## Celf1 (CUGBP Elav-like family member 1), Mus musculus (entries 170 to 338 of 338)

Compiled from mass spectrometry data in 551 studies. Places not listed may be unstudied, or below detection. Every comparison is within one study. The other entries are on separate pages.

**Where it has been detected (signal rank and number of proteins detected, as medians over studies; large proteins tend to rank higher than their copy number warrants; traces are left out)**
- glomerular endothelial cells | rank 1900 of 4000 (1 study)
- right ventricle | rank 2200 of 4900 (3 studies, 2000 to 3100)
- morula | rank 2000 of 4300 (2 studies, 1900 to 2200)
- hippocampus | rank 2200 of 4800 (30 studies, middle half 1900 to 2600)
- Pfa1 cells | rank 2000 of 4100 (1 study)
- nucleus accumbens | rank 2300 of 5400 (1 study)
- forebrain | rank 2700 of 7600 (1 study)
- cortex | rank 2000 of 4200 (3 studies, 1100 to 2100)
- spleen T cells | rank 1800 of 3300 (1 study)
- bone marrow-derived macrophages | rank 2500 of 6200 (7 studies, 1800 to 3600)
- right atrium | rank 2400 of 5500 (2 studies, 2100 to 2600)
- cultured microglia | rank 2700 of 7000 (1 study)
- mesangial cells | rank 1900 of 3500 (1 study)
- Th17 cells | rank 2500 of 6000 (1 study)
- blood myeloid cells | rank 2500 of 6000 (1 study)
- neuroblastoma tumor | rank 3000 of 8200 (2 studies, 2600 to 3400)
- brain | rank 2500 of 5800 (30 studies, middle half 2100 to 3300)
- immortalized macrophages | rank 2300 of 4900 (1 study)
- T-cell blasts | rank 2100 of 4100 (1 study)
- left ventricle | rank 2300 of 4900 (3 studies, 1800 to 2600)
- Hoxb8 progenitor cells | rank 2300 of 4800 (1 study)
- peritoneal mast cells | rank 2300 of 4700 (1 study)
- immortalized bone marrow-derived macrophages | rank 2400 of 5100 (3 studies, 780 to 2800)
- lineage-negative bone marrow cells | rank 2200 of 4000 (1 study)
- prefrontal cortex | rank 2600 of 5600 (4 studies, 1700 to 3200)
- colon epithelial cells | rank 2400 of 4700 (5 studies, 1800 to 4900)
- forearm bone | rank 2800 of 6400 (1 study)
- cardiomyocytes | rank 2600 of 5800 (2 studies, 2000 to 3300)
- naive CD8+ T cells | rank 2400 of 4700 (2 studies, 2300 to 2500)
- pancreas | rank 3000 of 7400 (2 studies, 2700 to 3300)
- MutuDC cells | rank 2800 of 6400 (1 study)
- dentate gyrus | rank 2400 of 4700 (1 study)
- late 1-cell embryo | rank 2500 of 5200 (2 studies, 1900 to 3200)
- cecum | rank 2300 of 4200 (1 study)
- Hoxb8-FL cells | rank 1800 of 2600 (1 study)
- hypothalamus | rank 3000 of 7100 (3 studies, 3000 to 3300)
- pericytes | rank 2500 of 5000 (1 study)
- epididymal white adipose tissue | rank 2500 of 4800 (1 study)
- lung fibroblasts | rank 3100 of 7100 (1 study)
- quadriceps muscle | rank 2500 of 4700 (2 studies, 1900 to 3100)
- preosteoclasts | rank 2700 of 5600 (1 study)
- cortical thymic epithelial cells | rank 2000 of 2900 (1 study)
- mini-oocytes | rank 2900 of 6000 (1 study)
- gastrocnemius muscle | rank 2300 of 3800 (4 studies, 1800 to 3000)
- glomerulus | rank 2400 of 4200 (3 studies, 2300 to 2500)
- small intestine | rank 3100 of 6900 (1 study)
- neural retina | rank 3000 of 6200 (2 studies, 2800 to 3100)
- femur | rank 3000 of 6200 (1 study)
- calvarial osteoblasts | rank 2700 of 4800 (1 study)
- cortical cultures (Mus musculus with Human alphaherpesvirus 1) | rank 2500 of 4100 (1 study)
- mast cells | rank 3100 of 6600 (1 study)
- liver sinusoidal endothelial cells | rank 3100 of 6500 (1 study)
- cortical GFP-negative cells | rank 2700 of 4700 (1 study)
- mammary xenograft tumor (Homo sapiens with Mus musculus) | rank 3500 of 8100 (1 study)
- C2C12 myotubes | rank 2400 of 3800 (3 studies, 1600 to 2700)
- pelvis | rank 3100 of 6100 (1 study)
- sciatic nerve | rank 3400 of 7000 (3 studies, 2500 to 3900)
- macrophages | rank 3000 of 5500 (2 studies, 2700 to 3300)
- podocytes | rank 3000 of 5500 (2 studies, 1800 to 4200)
- glomeruli | rank 4100 of 9700 (1 study)
- pancreatic islets | rank 3900 of 8400 (3 studies, 1500 to 4800)
- skin fibroblasts | rank 3100 of 5400 (1 study)
- corpus callosum | rank 3100 of 5100 (2 studies, 3000 to 3100)
- cortical cultures | rank 2800 of 4200 (1 study)
- colon epithelium (Mus musculus with Citrobacter rodentium) | rank 3600 of 6300 (1 study)
- kidney glomerulus | rank 4300 of 8800 (1 study)
- gonadal white adipocytes | rank 4400 of 7600 (1 study)
- large intestine | rank 4300 of 7300 (1 study)
- kidney tubules | rank 4200 of 6600 (1 study)
- splenic red pulp macrophages | rank 4400 of 6400 (1 study)
- peritoneal macrophages | rank 4600 of 6800 (1 study)

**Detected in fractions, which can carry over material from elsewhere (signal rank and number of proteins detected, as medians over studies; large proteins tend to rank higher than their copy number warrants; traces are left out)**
- liver, nucleus | rank 91 of 2800 (1 study)
- brain, nucleus | rank 120 of 3100 (1 study)
- iKras PDAC cells, RNA-bound proteins (OOPS interface) | rank 150 of 2200 (1 study)
- pluripotent stem cells, chromatin | rank 270 of 5600 (1 study)
- brain, pericentric heterochromatin | rank 230 of 2800 (1 study)
- liver, extracellular matrix | rank 260 of 2800 (1 study)
- mesothelial cells, membranes | rank 490 of 6000 (1 study)
- forebrain excitatory neurons, nucleus | rank 310 of 2100 (1 study)
- embryonic stem cells, nuclear extract | rank 380 of 3200 (2 studies, 240 to 520)
- embryonic stem cells, nucleus | rank 430 of 4200 (3 studies, 400 to 740)
- embryonic fibroblasts, chromatin gradient fraction 5 | rank 170 of 570 (1 study)
- hepatic stellate cells, membranes | rank 450 of 3900 (1 study)
- liver, pericentric heterochromatin | rank 340 of 2100 (1 study)
- E0771 LM2 cells, plasma membrane | rank 440 of 3300 (1 study)
- small intestinal epithelial cells, membranes | rank 620 of 6400 (1 study)
- embryonic stem cells, chromatin | rank 460 of 3200 (5 studies, 170 to 670)
- early differentiated embryonic stem cells, chromatin | rank 580 of 4200 (1 study)
- small intestinal epithelial cells, cytosol | rank 660 of 4900 (1 study)
- cortical neuron soma, soma | rank 720 of 5800 (1 study)
- embryonic fibroblasts, chromatin gradient fraction 4 | rank 440 of 1900 (1 study)
- epiblast stem cells, chromatin | rank 680 of 4000 (1 study)
- dental epithelium, nucleus | rank 570 of 2000 (1 study)
- C2C12 cells, nucleus | rank 980 of 5800 (1 study)
- hepatic stellate cells, cytosol | rank 840 of 3100 (1 study)
- GT1-7 cells, light organelle pellet | rank 920 of 3500 (1 study)
- GT1-7 cells, mitochondria | rank 960 of 3400 (1 study)
- heart left ventricle, soluble fraction | rank 1200 of 5500 (1 study)
- mesothelial cells, cytosol | rank 1100 of 4200 (1 study)
- stem cells, chromatin | rank 1300 of 4600 (1 study)
- bone marrow, membranes | rank 1900 of 8500 (1 study)
- bone marrow, cytoplasm | rank 1900 of 8000 (1 study)
- brain microvessels, microvascular fragments | rank 2200 of 9100 (1 study)
- C2C12 cells, cytoplasm | rank 2000 of 6900 (1 study)
- cerebral cortex, synaptoneurosomes | rank 2300 of 8600 (1 study)

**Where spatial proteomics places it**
- nucleus, non-chromatin | E14TG2a cells
- nucleus | liver

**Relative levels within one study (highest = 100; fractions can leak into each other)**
- blastocyst 100, MII oocytes 52, 8-cell embryo 45, morula 41, down to 4-cell embryo 25
- liver nucleus 100, brain nucleus 70, brain pericentric heterochromatin 39, liver pericentric heterochromatin 20
- BV-2 cells 100, microglia 83, cultured microglia 30
- paw skin 100, dorsal root ganglion 79, dorsal spinal cord 47, sciatic nerve 27
- fractions of neural stem cells: nucleus 100, whole 21, cytosol 16
- cerebellum 100, olfactory bulb 71, frontal cortex 60, hippocampus 58, down to tectum 42

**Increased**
- 8-cell embryo vs 4-cell embryo — mouse oocytes and preimplantation embryos — 1.7-fold (n=3)
- 2i + LIF medium vs serum + LIF medium — chromatin purified by SPACE from 46C mouse embryonic stem cells — 1.5-fold (n=2)
- unilateral ureteral obstruction vs sham operation — kidney of adult mice — 2-fold (n=5)
- valinomycin vs vehicle — mouse NIH-3T3 fibroblasts — quantified only in Valinomycin (n=3)
- Ube2h conditional knockout (Vav1-Cre) vs wild type — sorted blood reticulocytes of mice — 1.4-fold (n=3)
- Maea conditional knockout (Vav1-Cre) vs wild type — sorted blood reticulocytes of mice — 1.6-fold (n=2)
- Mov10l1 conditional knockout vs littermate control — testes of adult mice — 1.5-fold (n=5)

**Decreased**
- activated vs naive — primary B cells from mouse lymph nodes — 2-fold (n=3)
- anti-CD40 (40 h) vs naive — B cells purified from lymph nodes of adult C57BL/6 mice — 1.5-fold (n=3)
- mTOR inhibitor (5 days) vs normal E4.5 — single pre-implantation mouse embryos — 2.1-fold (n=4)
- wild-type C. rodentium-attached cells (6 dpi) vs uninfected — EpCAM+ colonic epithelial cells sorted from distal colon of C57BL/6 mice — 1.6-fold (n=3)
- CRM12 C. rodentium-attached cells (6 dpi) vs uninfected — EpCAM+ colonic epithelial cells sorted from distal colon of C57BL/6 mice — 1.7-fold (n=3)
- untreated culture for 12 h vs 0 h — cultured early preimplantation embryos of mice — 1.8-fold (n=2)
- Rbm20 R636Q knock-in vs wild type — NP-40 soluble fraction of left ventricles of 14-17 week old mice — 1.4-fold (n=6)
- day 4 neutrophils vs day 0 progenitors, control cells — neutrophils differentiated from mouse Hoxb8 cells for 4 days vs mouse Hoxb8 cell-derived progenitors, before differentiation — 1.8-fold (n=3)
- Pam3CSK4 (100 ng/mL, 6 h) vs untreated — immortalized bone-marrow-derived macrophages from mice — 1.8-fold (n=3)
- postnatal day 30 vs postnatal day 1, wild type — whole lenses of postnatal day 30 C57BL/6J mice vs whole lenses of postnatal day 1 C57BL/6J mice — 2.4-fold (n=3)
- IL-4 vs untreated — cultured primary mouse mast cells — 1.5-fold (n=4)
- IgE and IL-4 vs untreated — cultured primary mouse mast cells — 1.6-fold (n=4)
- IL-4 and IL-33 vs untreated — cultured primary mouse mast cells — 1.6-fold (n=4)
- IgE, IL-4 and IL-33 vs untreated — cultured primary mouse mast cells — 1.5-fold (n=4)
- postnatal day 15 vs day 10 — oocytes isolated from mouse ovaries — 2.2-fold (n=6)

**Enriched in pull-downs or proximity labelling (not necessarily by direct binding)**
- UV cross-linked vs non-cross-linked, wild type — RNA-bound peptides from brain cells of 12-week-old wild-type and R6/2 Huntington's disease model mice — 650-fold (n=5)
- UV cross-linked vs non-cross-linked, R6/2 model — RNA-bound peptides from brain cells of 12-week-old wild-type and R6/2 Huntington's disease model mice — 2900-fold (n=5)
- NET RNA probe pull-down vs FLUC RNA probe pull-down — lysates of differentiated mouse CAD cells — 3.1-fold (n=4)
- TRAK RNA probe pull-down vs FLUC RNA probe pull-down — lysates of differentiated mouse CAD cells — 2.9-fold (n=4)
- anti-GR pull-down vs IgG pull-down, in wild-type cells — anti-GR ChIP pull-downs from mouse embryonic fibroblasts — 6.2-fold (n=3)
- BirA*-Roquin-1 pull-down vs BirA* alone — streptavidin pull-downs of BirA*-fusion proximity labeling in mouse embryonic fibroblasts (MEFs) — 31-fold (n=4)
- Xist ΔB+C ChIRP (doxycycline) vs no-doxycycline full-length control — Xist ChIRP pull-downs from differentiated male mouse embryonic stem cells carrying inducible Xist (day 3 of differentiation) — quantified only in Xist ΔB+C DOX (n=3)
- FLAG-Eif4a2 isoform 1 pull-down vs empty FLAG vector — anti-FLAG pull-downs from Eif4a2-knockout mouse embryonic stem cells — 77-fold (n=3)
- anti-ESRRB IP vs control antibody IP, asynchronous cells — control-antibody and anti-ESRRB chromatin immunoprecipitates from crosslinked mouse E14 embryonic stem cells — quantified only in Asyn ESRRB IP (n=3)
- EU-labelled vs no-EU control, 0 h of NANOG degradation — EU-RNA click-chemistry pull-downs from mouse embryonic stem cells — 4.4-fold (n=3)
- EU-labelled vs no-EU control, 6 h of NANOG degradation — EU-RNA click-chemistry pull-downs from mouse embryonic stem cells — 120-fold (n=3)
- PROX1 pull-down vs IgG control — chromatin immunoprecipitates from formaldehyde-crosslinked liver of C57BL/6N mice — 2.3-fold (n=4)
- BMAL1 pull-down vs IgG control, ZT7 — chromatin immunoprecipitates from formaldehyde-crosslinked lung of C57BL/6N mice — 2.1-fold (n=3)
- NET RNA probe pull-down vs FLUC RNA probe pull-down — lysates of differentiated mouse Neuro-2a cells — 2.3-fold (n=4)
- TRAK RNA probe pull-down vs FLUC RNA probe pull-down — lysates of differentiated mouse Neuro-2a cells — 3-fold (n=4)
- wild-type SFPQ pull-down vs empty vector — co-immunoprecipitations from mouse N2A cells expressing HA-tagged human SFPQ variants or empty vector — 3.8-fold (n=4)
- altSFPQ pull-down vs empty vector — co-immunoprecipitations from mouse N2A cells expressing HA-tagged human SFPQ variants or empty vector — 3.3-fold (n=4)
- NLS-truncated SFPQ pull-down vs empty vector — co-immunoprecipitations from mouse N2A cells expressing HA-tagged human SFPQ variants or empty vector — 2.7-fold (n=4)
- wild-type SFPQ pull-down vs empty vector, both under oxidative stress — co-immunoprecipitations from mouse N2A cells expressing HA-tagged human SFPQ variants or empty vector — 2.5-fold (n=4)
- altSFPQ pull-down vs empty vector, both under oxidative stress — co-immunoprecipitations from mouse N2A cells expressing HA-tagged human SFPQ variants or empty vector — 2.1-fold (n=4)
- Biotin-pd7SK pull-down vs scrambled Biotin-scr control — streptavidin pull-downs with biotinylated RNA oligonucleotides from lysate of mouse NSC-34 cells — 71-fold (n=3)
- RNA:ISD hybrid vs single-stranded ISD DNA — nucleic acid affinity pull-downs from lysates of mouse RAW 264.7 macrophages — quantified only in RNA:DNA hybrid (n=4)
- TurboID-TTP pull-down vs TurboID alone, both after LPS for 4 h — streptavidin pull-downs of biotinylated proteins from mouse RAW264.7 macrophage cells expressing TurboID — 2.4-fold (n=3)

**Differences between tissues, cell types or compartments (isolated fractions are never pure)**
- MoVes vs small EVs — extracellular vesicles from mouse 4T1 breast cancer cells — 1.7-fold lower (n=3)
- GFP-positive interneurons vs GFP-negative cells, both from sham mice — Mus musculus — 3.3-fold higher (n=6)
- GFP-positive interneurons vs GFP-negative cells, both sham — Mus musculus — 1.7-fold higher (n=6)
- dentate gyrus granule cells vs CA pyramidal cells — Mus musculus — 2.5-fold higher (n=2)
- dorsal spinal cord vs dorsal root ganglia — Mus musculus — 1.6-fold lower (n=6)
- liver vs brain — Mus musculus — 1.4-fold higher (n=2)
- lung vs liver, ZT7 — Mus musculus nuclear extract — 2.4-fold lower (n=3)
- nucleus vs whole cell input — mouse neural stem cells — 4.6-fold higher (n=4)
- nucleus vs cytosol — mouse neural stem cells — 6.1-fold higher (n=4)
- TIS vs parental cell lysate — Mus musculus T-cell blasts — 6.2-fold lower (n=3)
- exosomes vs parental cell lysate — Mus musculus T-cell blasts — 1.7-fold higher (n=3)